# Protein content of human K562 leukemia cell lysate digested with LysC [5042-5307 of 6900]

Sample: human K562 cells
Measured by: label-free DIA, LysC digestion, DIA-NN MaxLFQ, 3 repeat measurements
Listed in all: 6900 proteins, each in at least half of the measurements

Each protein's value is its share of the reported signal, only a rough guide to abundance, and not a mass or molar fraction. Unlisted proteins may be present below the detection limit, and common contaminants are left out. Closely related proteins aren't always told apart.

symbol	accession	abundance (ppm)
ASXL1	Q8IXJ9	3.3
SURF2	Q15527	3.3
DNA2	P51530	3.3
RERE	Q9P2R6	3.3
RESF1	Q9HCM1	3.3
TNFRSF10A	O00220	3.3
FAM83D	Q9H4H8	3.3
WDCP	Q9H6R7	3.3
TAF9B	Q9HBM6	3.3
BAP1	Q92560	3.3
SDHAF4	Q5VUM1	3.3
CUTC	Q9NTM9	3.3
ACTR6	Q9GZN1	3.3
DENND4A	Q7Z401	3.3
GSTM4	Q03013	3.3
DHX34	Q14147	3.3
GLIPR2	Q9H4G4	3.3
AGO3	Q9H9G7	3.3
UXS1	Q8NBZ7	3.3
CT47B1	P0C2W7	3.3
SEC11C	Q9BY50	3.3
CCDC97	Q96F63	3.3
TMEM11	P17152	3.3
QSER1	Q2KHR3	3.3
AZI2	Q9H6S1	3.2
ASPM	Q8IZT6	3.2
KIF20A	O95235	3.2
INTS1	Q8N201	3.2
GCFC2	P16383	3.2
KIF1C	O43896	3.2
RRM2B	Q7LG56	3.2
ETFRF1	Q6IPR1	3.2
ZNF184	Q99676	3.2
NUS1	Q96E22	3.2
JARID2	Q92833	3.2
ZBTB9	Q96C00	3.2
SMG5	Q9UPR3	3.2
CEP135	Q66GS9	3.2
RPAP2	Q8IXW5	3.2
APOBEC3D	Q96AK3	3.2
NR3C1	P04150	3.2
OCRL	Q01968	3.1
LAMTOR5	O43504	3.1
TMEM126B	Q8IUX1	3.1
GON4L	Q3T8J9	3.1
GTF3A	Q92664	3.1
PPP2R5B	Q15173	3.1
AP4M1	O00189	3.1
ZFYVE1	Q9HBF4	3.1
UNK	Q9C0B0	3.1
NKIRAS2	Q9NYR9	3.1
FKBP9	O95302	3.1
ALKBH3	Q96Q83	3.1
MAN1B1	Q9UKM7	3.1
STK25	O00506	3.1
MED25	Q71SY5	3.1
TAPT1	Q6NXT6	3.1
ITCH	Q96J02	3.1
CDC42SE1	Q9NRR8	3.1
TFR2	Q9UP52	3.1
SYNJ1	O43426	3.1
OTUD7B	Q6GQQ9	3.1
RPAIN	Q86UA6	3.1
DGKE	P52429	3.1
CRELD2	Q6UXH1	3.1
EBAG9	O00559	3.1
ZKSCAN1	P17029	3.1
F10	P00742	3.1
RIPK2	O43353	3.1
COMMD7	Q86VX2	3.1
ATRN	O75882	3
GAN	Q9H2C0	3
PLCL1	Q15111	3
RAI1	Q7Z5J4	3
TSC1	Q92574	3
MED12	Q93074	3
HSPG2	P98160	3
FYB1	O15117	3
TTF1	Q15361	3
TMEM181	Q9P2C4	3
TBC1D22B	Q9NU19	3
RAD54L	Q92698	3
SPTY2D1	Q68D10	3
FZR1	Q9UM11	3
ECD	O95905	3
MTSS2	Q765P7	3
DCAF11	Q8TEB1	3
MTFR2	Q6P444	3
PLEKHO2	Q8TD55	3
SH3GL3	Q99963	3
ZBTB10	Q96DT7	3
NRIP3	Q9NQ35	3
CDC37L1	Q7L3B6	3
BRIP1	Q9BX63	3
CEP55	Q53EZ4	2.9
JUNB	P17275	2.9
LEPR	P48357	2.9
PPM1E	Q8WY54	2.9
CRBN	Q96SW2	2.9
OIP5	O43482	2.9
NCOA6	Q14686	2.9
UBAP1	Q9NZ09	2.9
MEIS1	O00470	2.9
HRAS	P01112	2.9
THAP12	O43422	2.9
FLVCR1	Q9Y5Y0	2.9
RMI1	Q9H9A7	2.9
RNF220	Q5VTB9	2.9
AUH	Q13825	2.9
TMUB2	Q71RG4	2.9
AP1S2	P56377	2.9
MGAT2	Q10469	2.9
LONP2	Q86WA8	2.9
POMK	Q9H5K3	2.9
ZNF92	Q03936	2.9
FAM241A	Q8N8J7	2.8
WDR13	Q9H1Z4	2.8
SHROOM1	Q2M3G4	2.8
UMAD1	C9J7I0	2.8
FIGNL1	Q6PIW4	2.8
PIK3CB	P42338	2.8
RPP25L	Q8N5L8	2.8
TMEM164	Q5U3C3	2.8
HEATR5B	Q9P2D3	2.8
EPN2	O95208	2.8
FBXO3	Q9UK99	2.8
DDHD2	O94830	2.8
DHRS7B	Q6IAN0	2.8
WBP4	O75554	2.8
TFDP1	Q14186	2.8
LIN9	Q5TKA1	2.8
AMMECR1L	Q6DCA0	2.8
RFX5	P48382	2.8
CDCP1	Q9H5V8	2.8
PPP2R2D	Q66LE6	2.8
TRDMT1	O14717	2.8
KAT2A	Q92830	2.8
AKT2	P31751	2.8
CAMLG	P49069	2.8
LPCAT2	Q7L5N7	2.8
ST6GAL1	P15907	2.8
RFLNB	Q8N5W9	2.8
E2F8	A0AVK6	2.7
HS1BP3	Q53T59	2.7
UBXN2A	P68543	2.7
STAG1	Q8WVM7	2.7
BNIP2	Q12982	2.7
NOPCHAP1	Q8N5I9	2.7
GORAB	Q5T7V8	2.7
DUS1L	Q6P1R4	2.7
SLC43A1	O75387	2.7
CLEC3B	P05452	2.7
LHPP	Q9H008	2.7
CYBA	P13498	2.7
RIC8B	Q9NVN3	2.7
LAMTOR4	Q0VGL1	2.7
THADA	Q6YHU6	2.7
CDK16	Q00536	2.7
SRCAP	Q6ZRS2	2.7
ZCCHC4	Q9H5U6	2.7
RAMAC	Q9BTL3	2.7
CTBS	Q01459	2.7
ODF2	Q5BJF6	2.7
ST7	Q9NRC1	2.7
ZFTRAF1	P0DTL6	2.7
GALT	P07902	2.7
NOL6	Q9H6R4	2.7
C18orf21	Q32NC0	2.6
ERGIC2	Q96RQ1	2.6
SENP2	Q9HC62	2.6
ZEB2	O60315	2.6
SIKE1	Q9BRV8	2.6
UBE2J1	Q9Y385	2.6
SAMD4B	Q5PRF9	2.6
SMG1	Q96Q15	2.6
RXRB	P28702	2.6
COA1	Q9GZY4	2.6
INTS7	Q9NVH2	2.6
PFKFB3	Q16875	2.6
FAM114A1	Q8IWE2	2.6
HYCC1	Q9BYI3	2.6
DDX49	Q9Y6V7	2.6
DOCK2	Q92608	2.6
NDUFA13	Q9P0J0	2.6
TFAP4	Q01664	2.6
KMT2E	Q8IZD2	2.6
HSPA2	P54652	2.6
CRACR2A	Q9BSW2	2.6
NOP9	Q86U38	2.6
MEN1	O00255	2.6
SNX11	Q9Y5W9	2.6
EEF1AKMT2	Q5JPI9	2.6
IQGAP3	Q86VI3	2.6
CEP250	Q9BV73	2.5
MICU2	Q8IYU8	2.5
PROSER1	Q86XN7	2.5
MLKL	Q8NB16	2.5
FASTKD3	Q14CZ7	2.5
FOXO3	O43524	2.5
SGMS1	Q86VZ5	2.5
POLR1D	P0DPB5	2.5
RRP36	Q96EU6	2.5
ABCB8	Q9NUT2	2.5
NAA16	Q6N069	2.5
POFUT2	Q9Y2G5	2.5
GATA2	P23769	2.5
TONSL	Q96HA7	2.5
ZNF740	Q8NDX6	2.5
MAPK6	Q16659	2.5
RMI2	Q96E14	2.5
POLE2	P56282	2.5
OFD1	O75665	2.5
LRCH1	Q9Y2L9	2.5
MTMR14	Q8NCE2	2.5
COMMD6	Q7Z4G1	2.5
NAT1	P18440	2.5
ALG1	Q9BT22	2.5
MITD1	Q8WV92	2.5
CKAP2L	Q8IYA6	2.5
NDOR1	Q9UHB4	2.5
WASHC2A	Q641Q2	2.5
HMGN4	O00479	2.5
UTRN	P46939	2.5
STRIP2	Q9ULQ0	2.5
ZNF768	Q9H5H4	2.4
RTN2	O75298	2.4
RPP38	P78345	2.4
EPC2	Q52LR7	2.4
SELENOT	P62341	2.4
NEK1	Q96PY6	2.4
SCAMP4	Q969E2	2.4
NANP	Q8TBE9	2.4
MIF4GD	A9UHW6	2.4
SNX17	Q15036	2.4
ZFX	P17010	2.4
TRIM5	Q9C035	2.4
NAA80	Q93015	2.4
USP42	Q9H9J4	2.4
AACS	Q86V21	2.4
UBE2T	Q9NPD8	2.4
ERMP1	Q7Z2K6	2.4
GLB1L2	Q8IW92	2.4
DUS2	Q9NX74	2.4
STARD7	Q9NQZ5	2.4
ZYG11B	Q9C0D3	2.4
MTMR9	Q96QG7	2.4
LARP1B	Q659C4	2.4
COQ7	Q99807	2.4
C1orf198	Q9H425	2.3
DCAF15	Q66K64	2.3
MEX3B	Q6ZN04	2.3
UBXN2B	Q14CS0	2.3
ZNFX1	Q9P2E3	2.3
SDHAF2	Q9NX18	2.3
MASTL	Q96GX5	2.3
FBXO11	Q86XK2	2.3
PEX1	O43933	2.3
CHUK	O15111	2.3
STIL	Q15468	2.3
HDAC7	Q8WUI4	2.3
HDAC8	Q9BY41	2.3
KIF16B	Q96L93	2.3
TMEM63B	Q5T3F8	2.3
GALNT12	Q8IXK2	2.3
C2orf76	Q3KRA6	2.3
TMEM87B	Q96K49	2.3